**Gallus gallus PDE12 (Endo/exonuclease/phosphatase domain-containing protein)**

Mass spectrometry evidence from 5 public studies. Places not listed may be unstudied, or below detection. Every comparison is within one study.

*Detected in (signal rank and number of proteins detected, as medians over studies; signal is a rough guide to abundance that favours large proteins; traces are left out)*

- midbrain — rank 1300 of 5800 (1 study)
- liver — rank 2800 of 5300 (1 study)
- chondrogenic micromass culture — rank 2900 of 5900 (1 study)
- DT40 cells — rank 2800 of 4100 (1 study)
- brain — rank 3500 of 6300 (1 study)

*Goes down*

- day 6 vs day 1 of chondrogenic culture, in chondrogenic micromass cultures from chicken embryonic limb bud chondroprogenitor cells: 2-fold (n=3)